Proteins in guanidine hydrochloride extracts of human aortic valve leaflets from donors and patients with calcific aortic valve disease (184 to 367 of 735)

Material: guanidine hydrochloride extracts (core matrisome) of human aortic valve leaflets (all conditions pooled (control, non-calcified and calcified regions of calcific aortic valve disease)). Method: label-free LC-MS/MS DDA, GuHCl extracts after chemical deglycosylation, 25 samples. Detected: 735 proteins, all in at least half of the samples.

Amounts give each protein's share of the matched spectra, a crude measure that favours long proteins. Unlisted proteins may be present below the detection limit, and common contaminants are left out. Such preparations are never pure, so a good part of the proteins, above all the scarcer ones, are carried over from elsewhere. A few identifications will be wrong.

A1BG (Alpha-1B-glycoprotein) [P04217] [0.11%, known location: secreted]
ALDOA (Fructose-bisphosphate aldolase A) [P04075] [0.11%, known location: cytoplasm and myofibril]
PHB2 (Prohibitin-2) [Q99623] [0.11%, known location: mitochondrion and cytoplasm]
SOD3 (Extracellular superoxide dismutase [Cu-Zn]) [P08294] [0.11%, known location: secreted and extracellular space]
FHL1 (Four and a half LIM domains protein 1) [Q13642] [0.11%, seen in 24 of 25, known location: cytoplasm and nucleus]
RPS4X (Small ribosomal subunit protein eS4, X isoform) [P62701] [0.11%, seen in 23 of 25, known location: cytoplasm and nucleus]
LAMB2 (Laminin subunit beta-2) [P55268] [0.11%, seen in 22 of 25, known location: secreted and extracellular space]
LGALS3 (Galectin-3) [P17931] [0.11%, known location: cytoplasm and nucleus]
MDH2 (Malate dehydrogenase, mitochondrial) [P40926] [0.11%, seen in 22 of 25, known location: mitochondrion]
PCOLCE2 (Procollagen C-endopeptidase enhancer 2) [Q9UKZ9] [0.11%, known location: secreted]
PCOLCE (Procollagen C-endopeptidase enhancer 1) [Q15113] [0.11%, known location: secreted]
CTSD (Cathepsin D) [P07339] [0.11%, known location: lysosome and melanosome]
RPL7A (Large ribosomal subunit protein eL8) [P62424] [0.1%, known location: cytoplasm]
CALM1 (Calmodulin-1) [P0DP23] [0.1%, known location: cytoplasm and cytoskeleton]
C1S (Complement C1s subcomponent) [P09871] [0.1%, known location: secreted and cell surface]
VDAC1 (Non-selective voltage-gated ion channel VDAC1) [P21796] [0.1%, known location: mitochondrion and cell membrane]
LRP1 (Prolow-density lipoprotein receptor-related protein 1) [Q07954] [0.098%, seen in 23 of 25, known location: cell membrane and membrane]
ATP5PD (ATP synthase peripheral stalk subunit d, mitochondrial) [O75947] [0.098%, known location: mitochondrion]
HADHA (Trifunctional enzyme subunit alpha, mitochondrial) [P40939] [0.098%, known location: mitochondrion]
RRBP1 (Ribosome-binding protein 1) [Q9P2E9] [0.095%, seen in 23 of 25, known location: endoplasmic reticulum]
CAP1 (Adenylyl cyclase-associated protein 1) [Q01518] [0.095%, known location: cell membrane]
FTH1 (Ferritin heavy chain) [P02794] [0.093%, known location: cytoplasm and lysosome]
CCN5 (CCN family member 5) [O76076] [0.093%, known location: secreted]
MGP (Matrix Gla protein) [P08493] [0.092%, known location: secreted]
ATP5F1C (ATP synthase F(1) complex subunit gamma, mitochondrial) [P36542] [0.091%, seen in 24 of 25, known location: mitochondrion]
PPIB (Peptidyl-prolyl cis-trans isomerase B) [P23284] [0.091%, known location: virion and endoplasmic reticulum]
PGK1 (Phosphoglycerate kinase 1) [P00558] [0.091%, known location: cytoplasm and cytosol]
LYZ (Lysozyme C) [P61626] [0.09%, known location: secreted]
CCDC80 (Coiled-coil domain-containing protein 80) [Q76M96] [0.09%, seen in 23 of 25, known location: secreted and extracellular space]
COL4A1 (Collagen alpha-1(IV) chain) [P02462] [0.09%, known location: secreted and extracellular space]
LAMA5 (Laminin subunit alpha-5) [O15230] [0.09%, seen in 24 of 25, known location: secreted and extracellular space]
IGHG3 (Immunoglobulin heavy constant gamma 3) [P01860] [0.089%, known location: secreted and cell membrane]
FTL (Ferritin light chain) [P02792] [0.089%, known location: cytoplasmic vesicle and autophagosome]
FGL2 (Fibroleukin) [Q14314] [0.088%, seen in 24 of 25, known location: secreted]
MFAP5 (Microfibrillar-associated protein 5) [Q13361] [0.087%, known location: secreted and extracellular space]
MFAP4 (Microfibril-associated glycoprotein 4) [P55083] [0.087%, known location: secreted and extracellular space]
RPS8 (Small ribosomal subunit protein eS8) [P62241] [0.087%, known location: cytoplasm and membrane]
AGRN (Agrin) [O00468] [0.086%, known location: secreted and extracellular space]
PDIA6 (Protein disulfide-isomerase A6) [Q15084] [0.086%, seen in 24 of 25, known location: endoplasmic reticulum and cell membrane]
CFL1 (Cofilin-1) [P23528] [0.085%, known location: nucleus and cytoplasm]
LAMB1 (Laminin subunit beta-1) [P07942] [0.085%, known location: secreted and extracellular space]
TAGLN2 (Transgelin-2) [P37802] [0.084%, seen in 24 of 25]
FNDC1 (Fibronectin type III domain-containing protein 1) [Q4ZHG4] [0.083%, seen in 20 of 25, known location: secreted]
PSAP (Prosaposin) [P07602] [0.083%, seen in 23 of 25, known location: lysosome and secreted]
TXNDC5 (Thioredoxin domain-containing protein 5) [Q8NBS9] [0.083%, seen in 24 of 25, known location: endoplasmic reticulum]
ATP5PO (ATP synthase peripheral stalk subunit OSCP, mitochondrial) [P48047] [0.081%, known location: mitochondrion]
TPM3 (Tropomyosin alpha-3 chain) [P06753] [0.081%, known location: cytoplasm and cytoskeleton]
RPL4 (Large ribosomal subunit protein uL4) [P36578] [0.08%, seen in 23 of 25, known location: cytoplasm]
SOD2 (Superoxide dismutase [Mn], mitochondrial) [P04179] [0.079%, seen in 22 of 25, known location: mitochondrion]
CAVIN3 (Caveolae-associated protein 3) [Q969G5] [0.079%, seen in 23 of 25, known location: cytoplasm and membrane]
HP1BP3 (Heterochromatin protein 1-binding protein 3) [Q5SSJ5] [0.079%, seen in 21 of 25, known location: nucleus and chromosome]
GPX3 (Glutathione peroxidase 3) [P22352] [0.078%, known location: secreted]
C1QC (Complement C1q subcomponent subunit C) [P02747] [0.077%, known location: secreted and cell surface]
DEFA3 (Neutrophil defensin 3) [P59666] [0.076%, known location: secreted]
ORM1 (Alpha-1-acid glycoprotein 1) [P02763] [0.076%, known location: secreted]
APOC3 (Apolipoprotein C-III) [P02656] [0.076%, known location: secreted]
SEMA3B (Semaphorin-3B) [Q13214] [0.076%, seen in 24 of 25, known location: secreted and endoplasmic reticulum]
IQGAP1 (Ras GTPase-activating-like protein IQGAP1) [P46940] [0.076%, known location: cell membrane and nucleus]
SSC5D (Soluble scavenger receptor cysteine-rich domain-containing protein SSC5D) [A1L4H1] [0.076%, seen in 22 of 25, known location: secreted and cytoplasm]
MACROH2A1 (Core histone macro-H2A.1) [O75367] [0.076%, known location: nucleus and chromosome]
SERPIND1 (Heparin cofactor 2) [P05546] [0.076%, seen in 24 of 25]
F9 (Coagulation factor IX) [P00740] [0.075%, seen in 24 of 25, known location: secreted]
CALD1 (Caldesmon) [Q05682] [0.074%, seen in 23 of 25, known location: cytoplasm and cytoskeleton]
AKR1C1 (Aldo-keto reductase family 1 member C1) [Q04828] [0.074%, seen in 23 of 25, known location: cytoplasm and cytosol]
COL4A2 (Collagen alpha-2(IV) chain) [P08572] [0.073%, known location: secreted and extracellular space]
GNB1 (Guanine nucleotide-binding protein G(I)/G(S)/G(T) subunit beta-1) [P62873] [0.073%]
MYO1C (Unconventional myosin-Ic) [O00159] [0.073%, seen in 23 of 25, known location: cytoplasm and nucleus]
SEPTIN7 (Septin-7) [Q16181] [0.072%, seen in 22 of 25, known location: cytoplasm and chromosome]
ANGPTL2 (Angiopoietin-related protein 2) [Q9UKU9] [0.071%, known location: secreted]
MYL12A (Myosin regulatory light chain 12A) [P19105] [0.07%]
TPI1 (Triosephosphate isomerase) [P60174] [0.07%, seen in 24 of 25, known location: cytoplasm]
RPS18 (Small ribosomal subunit protein uS13) [P62269] [0.07%, known location: cytoplasm]
LTBP1 (Latent-transforming growth factor beta-binding protein 1) [Q14766] [0.07%, seen in 24 of 25, known location: secreted and extracellular space]
CFHR1 (Complement factor H-related protein 1) [Q03591] [0.07%, known location: secreted]
RPS3A (Small ribosomal subunit protein eS1) [P61247] [0.069%, known location: cytoplasm and nucleus]
CLEC11A (C-type lectin domain family 11 member A) [Q9Y240] [0.069%, seen in 24 of 25, known location: cytoplasm and secreted]
LAMA4 (Laminin subunit alpha-4) [Q16363] [0.069%, seen in 23 of 25, known location: secreted and extracellular space]
APOD (Apolipoprotein D) [P05090] [0.069%, known location: secreted]
AKAP12 (A-kinase anchor protein 12) [Q02952] [0.069%, seen in 18 of 25, known location: cytoplasm and cell cortex]
B2M (Beta-2-microglobulin) [P61769] [0.068%, known location: secreted and cell surface]
PFN1 (Profilin-1) [P07737] [0.068%, known location: cytoplasm and cytoskeleton]
CLEC3B (Tetranectin) [P05452] [0.068%, known location: secreted]
RPL6 (Large ribosomal subunit protein eL6) [Q02878] [0.067%, seen in 24 of 25, known location: cytoplasm and cytosol]
CMA1 (Chymase) [P23946] [0.067%, seen in 18 of 25, known location: secreted and cytoplasmic granule]
TUBB (Tubulin beta chain) [P07437] [0.066%, known location: cytoplasm and cytoskeleton]
QSOX1 (Sulfhydryl oxidase 1) [O00391] [0.066%, seen in 22 of 25, known location: Golgi and secreted]
PRKCSH (Glucosidase 2 subunit beta) [P14314] [0.064%, known location: endoplasmic reticulum]
ACTN4 (Alpha-actinin-4) [O43707] [0.064%, seen in 21 of 25, known location: nucleus and cytoplasm]
H2AZ1 (Histone H2A.Z) [P0C0S5] [0.064%, known location: nucleus and chromosome]
TPSB2 (Tryptase beta-2) [P20231] [0.064%, seen in 20 of 25, known location: secreted]
GSTP1 (Glutathione S-transferase P) [P09211] [0.064%, known location: cytoplasm and mitochondrion]
RPL26 (Large ribosomal subunit protein uL24) [P61254] [0.063%, seen in 24 of 25, known location: cytoplasm]
RPL32 (Large ribosomal subunit protein eL32) [P62910] [0.062%, seen in 24 of 25, known location: cytoplasm]
RPS11 (Small ribosomal subunit protein uS17) [P62280] [0.061%, seen in 24 of 25, known location: cytoplasm and nucleus]
TUBB2A (Tubulin beta-2A chain) [Q13885] [0.061%, known location: cytoplasm and cytoskeleton]
HSPA9 (Stress-70 protein, mitochondrial) [P38646] [0.061%, seen in 24 of 25, known location: mitochondrion and nucleus]
H2AC18 (Histone H2A type 2-A) [Q6FI13] [0.06%, known location: nucleus and chromosome]
PHB1 (Prohibitin 1) [P35232] [0.06%, seen in 23 of 25, known location: mitochondrion and nucleus]
SAA4 (Serum amyloid A-4 protein) [P35542] [0.06%, known location: secreted]
EFEMP1 (EGF-containing fibulin-like extracellular matrix protein 1) [Q12805] [0.059%, known location: secreted and extracellular space]
DES (Desmin) [P17661] [0.059%, seen in 21 of 25, known location: cytoplasm and myofibril]
PARK7 (Parkinson disease protein 7) [Q99497] [0.058%, seen in 24 of 25, known location: cell membrane and cytoplasm]
FBLN7 (Fibulin-7) [Q53RD9] [0.058%, seen in 23 of 25, known location: secreted and extracellular space]
MXRA5 (Matrix-remodeling-associated protein 5) [Q9NR99] [0.057%, seen in 22 of 25, known location: secreted]
THBS2 (Thrombospondin-2) [P35442] [0.057%, seen in 15 of 25]
PRDX5 (Peroxiredoxin-5, mitochondrial) [P30044] [0.057%, known location: mitochondrion and cytoplasm]
SRPX2 (Sushi repeat-containing protein SRPX2) [O60687] [0.057%, seen in 24 of 25, known location: secreted and cytoplasm]
MAP4 (Microtubule-associated protein 4) [P27816] [0.056%, seen in 19 of 25, known location: cytoplasm and cytoskeleton]
HNRNPU (Heterogeneous nuclear ribonucleoprotein U) [Q00839] [0.056%, seen in 20 of 25, known location: nucleus and chromosome]
ACAT1 (Acetyl-CoA acetyltransferase, mitochondrial) [P24752] [0.055%, seen in 20 of 25, known location: mitochondrion]
IGHG4 (Immunoglobulin heavy constant gamma 4) [P01861] [0.055%, seen in 23 of 25, known location: secreted and cell membrane]
HNRNPC (Heterogeneous nuclear ribonucleoproteins C1/C2) [P07910] [0.055%, seen in 24 of 25, known location: nucleus]
S100A11 (Protein S100-A11) [P31949] [0.054%, known location: cytoplasm and nucleus]
BASP1 (Brain acid soluble protein 1) [P80723] [0.054%, known location: cell membrane and cell projection]
RPL9 (Large ribosomal subunit protein uL6) [P32969] [0.054%, known location: cytoplasm]
SFRP1 (Secreted frizzled-related protein 1) [Q8N474] [0.053%, seen in 20 of 25, known location: secreted]
HNRNPK (Heterogeneous nuclear ribonucleoprotein K) [P61978] [0.053%, known location: cytoplasm and nucleus]
RPS16 (Small ribosomal subunit protein uS9) [P62249] [0.053%, seen in 24 of 25, known location: cytoplasm and nucleus]
RPL14 (Large ribosomal subunit protein eL14) [P50914] [0.053%, seen in 24 of 25, known location: cytoplasm]
EHD2 (EH domain-containing protein 2) [Q9NZN4] [0.052%, seen in 22 of 25, known location: cell membrane and membrane]
FBLN5 (Fibulin-5) [Q9UBX5] [0.052%, seen in 24 of 25, known location: secreted and extracellular space]
LBP (Lipopolysaccharide-binding protein) [P18428] [0.052%, seen in 23 of 25, known location: secreted and cytoplasmic granule membrane]
DCTN2 (Dynactin subunit 2) [Q13561] [0.051%, seen in 20 of 25, known location: cytoplasm and cytoskeleton]
CTSG (Cathepsin G) [P08311] [0.051%, seen in 24 of 25, known location: cell membrane and cytoplasmic granule]
CRLF1 (Cytokine receptor-like factor 1) [O75462] [0.051%, seen in 22 of 25, known location: secreted]
UQCRC2 (Cytochrome b-c1 complex subunit 2, mitochondrial) [P22695] [0.051%, seen in 23 of 25, known location: mitochondrion]
HSPE1 (10 kDa heat shock protein, mitochondrial) [P61604] [0.051%, seen in 24 of 25, known location: mitochondrion]
RPL10 (Large ribosomal subunit protein uL16) [P27635] [0.051%, seen in 23 of 25, known location: cytoplasm]
NES (Nestin) [P48681] [0.05%, seen in 20 of 25]
RPS14 (Small ribosomal subunit protein uS11) [P62263] [0.05%, seen in 23 of 25, known location: cytoplasm and nucleus]
PEBP1 (Phosphatidylethanolamine-binding protein 1) [P30086] [0.05%, seen in 20 of 25, known location: cytoplasm]
UQCRC1 (Cytochrome b-c1 complex subunit 1, mitochondrial) [P31930] [0.05%, seen in 22 of 25, known location: mitochondrion]
CLTB (Clathrin light chain B) [P09497] [0.05%, seen in 24 of 25, known location: cytoplasmic vesicle membrane and membrane]
PDIA4 (Protein disulfide-isomerase A4) [P13667] [0.05%, known location: endoplasmic reticulum and melanosome]
RPL15 (Large ribosomal subunit protein eL15) [P61313] [0.049%, known location: cytoplasm]
COX5B (Cytochrome c oxidase subunit 5B, mitochondrial) [P10606] [0.049%, known location: mitochondrion]
SDHA (Succinate dehydrogenase [ubiquinone] flavoprotein subunit, mitochondrial) [P31040] [0.048%, seen in 23 of 25, known location: mitochondrion]
F13A1 (Coagulation factor XIII A chain) [P00488] [0.048%, seen in 21 of 25, known location: cytoplasm and secreted]
IGFBP7 (Insulin-like growth factor-binding protein 7) [Q16270] [0.048%, known location: secreted]
ALDH2 (Aldehyde dehydrogenase, mitochondrial) [P05091] [0.048%, seen in 20 of 25, known location: mitochondrion]
ANG (Angiogenin) [P03950] [0.048%, known location: secreted and nucleus]
RPS9 (Small ribosomal subunit protein uS4) [P46781] [0.048%, seen in 24 of 25, known location: cytoplasm and nucleus]
PROS1 (Vitamin K-dependent protein S) [P07225] [0.047%, seen in 19 of 25, known location: secreted]
CLTA (Clathrin light chain A) [P09496] [0.047%, known location: cytoplasmic vesicle membrane and membrane]
CILP (Cartilage intermediate layer protein 1) [O75339] [0.047%, seen in 19 of 25, known location: secreted and extracellular space]
IGFALS (Insulin-like growth factor-binding protein complex acid labile subunit) [P35858] [0.047%, seen in 20 of 25, known location: secreted and extracellular space]
RPL24 (Large ribosomal subunit protein eL24) [P83731] [0.046%, known location: cytoplasm]
P0DOX2 (Immunoglobulin alpha-2 heavy chain) [0.046%, known location: secreted and cell membrane]
RPS19 (Small ribosomal subunit protein eS19) [P39019] [0.045%, known location: cytoplasm and nucleus]
RPL28 (Large ribosomal subunit protein eL28) [P46779] [0.045%, seen in 24 of 25, known location: cytoplasm]
EPB41L2 (Band 4.1-like protein 2) [O43491] [0.044%, seen in 23 of 25, known location: cytoplasm and cytoskeleton]
RPS2 (Small ribosomal subunit protein uS5) [P15880] [0.044%, seen in 23 of 25, known location: cytoplasm and nucleus]
ATP5PF (ATP synthase peripheral stalk subunit F6, mitochondrial) [P18859] [0.043%, known location: mitochondrion]
PLA2G2A (Phospholipase A2, membrane associated) [P14555] [0.043%, seen in 24 of 25, known location: secreted and cell membrane]
RHOA (Transforming protein RhoA) [P61586] [0.043%, known location: cell membrane and cytoplasm]
CTSB (Cathepsin B) [P07858] [0.043%, seen in 24 of 25, known location: lysosome and melanosome]
RPL8 (Large ribosomal subunit protein uL2) [P62917] [0.043%, seen in 23 of 25, known location: cytoplasm]
RNASE4 (Ribonuclease 4) [P34096] [0.043%, known location: secreted]
BANF1 (Barrier-to-autointegration factor) [O75531] [0.043%, seen in 24 of 25, known location: nucleus and chromosome]
TUBA1A (Tubulin alpha-1A chain) [Q71U36] [0.043%, known location: cytoplasm and cytoskeleton]
HMGB1 (High mobility group protein B1) [P09429] [0.042%, seen in 21 of 25, known location: nucleus and chromosome]
ADH1B (All-trans-retinol dehydrogenase [NAD(+)] ADH1B) [P00325] [0.042%, seen in 18 of 25, known location: cytoplasm]
RPS20 (Small ribosomal subunit protein uS10) [P60866] [0.042%, known location: cytoplasm]
MARCKS (Myristoylated alanine-rich C-kinase substrate) [P29966] [0.042%, known location: cell membrane and cytoplasm]
C1QA (Complement C1q subcomponent subunit A) [P02745] [0.042%, seen in 20 of 25, known location: secreted and cell surface]
SRI (Sorcin) [P30626] [0.041%, seen in 24 of 25, known location: cytoplasm and sarcoplasmic reticulum membrane]
CD5L (CD5 antigen-like) [O43866] [0.041%, seen in 23 of 25, known location: secreted and cytoplasm]
COL5A2 (Collagen alpha-2(V) chain) [P05997] [0.041%, known location: secreted and extracellular space]
ST13P4 (Putative protein FAM10A4) [Q8IZP2] [0.041%, seen in 24 of 25, known location: cytoplasm]
AZGP1 (Zinc-alpha-2-glycoprotein) [P25311] [0.041%, seen in 20 of 25, known location: secreted]
HSP90AB1 (Heat shock protein HSP 90-beta) [P08238] [0.041%, seen in 23 of 25, known location: cytoplasm and melanosome]
ECM1 (Extracellular matrix protein 1) [Q16610] [0.041%, seen in 23 of 25, known location: secreted and extracellular space]
UQCRFS1 (Cytochrome b-c1 complex subunit Rieske, mitochondrial) [P47985] [0.041%, seen in 24 of 25, known location: mitochondrion]
TPM2 (Tropomyosin beta chain) [P07951] [0.041%, seen in 24 of 25, known location: cytoplasm and cytoskeleton]
CSRP1 (Cysteine and glycine-rich protein 1) [P21291] [0.04%, seen in 22 of 25, known location: nucleus]
PRSS23 (Serine protease 23) [O95084] [0.04%, known location: secreted]
RPL3 (Large ribosomal subunit protein uL3) [P39023] [0.039%, seen in 23 of 25, known location: nucleus and nucleolus]
CFP (Properdin) [P27918] [0.039%, seen in 23 of 25, known location: secreted]
RPS6 (Small ribosomal subunit protein eS6) [P62753] [0.039%, known location: cytoplasm and nucleus]
NCL (Nucleolin) [P19338] [0.039%, seen in 18 of 25, known location: nucleus and nucleolus]
RPL17 (Large ribosomal subunit protein uL22) [P18621] [0.039%, seen in 21 of 25, known location: cytoplasm]
CDH13 (Cadherin-13) [P55290] [0.039%, seen in 23 of 25, known location: cell membrane and cytoplasm]
YWHAE (14-3-3 protein epsilon) [P62258] [0.039%, seen in 23 of 25, known location: nucleus and cytoplasm]
ITGAV (Integrin alpha-V) [P06756] [0.039%, seen in 23 of 25, known location: cell membrane and cell junction]